Title: Toxoplasma gondii TGGT1_213940, CHCH domain-containing protein

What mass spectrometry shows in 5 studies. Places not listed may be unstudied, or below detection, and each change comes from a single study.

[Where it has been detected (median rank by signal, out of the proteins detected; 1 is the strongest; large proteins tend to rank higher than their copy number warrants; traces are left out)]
tachyzoites: no. 1300 of 4400 (3 studies, 860 to 1400)
cultured cells: no. 1400 of 2600 (1 study)

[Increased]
1% oxygen vs 21% oxygen, in parasites with wild-type TgPRO, in Toxoplasma gondii tachyzoites (RH dKU80 background) complemented with TgPRO, grown in human fibroblasts and isolated: 1.8x (n=3)
1% oxygen vs 21% oxygen, in parasites with RNA-binding-deficient TgPRO mutant, in Toxoplasma gondii tachyzoites (RH dKU80 background) complemented with TgPRO, grown in human fibroblasts and isolated: 1.6x (n=3)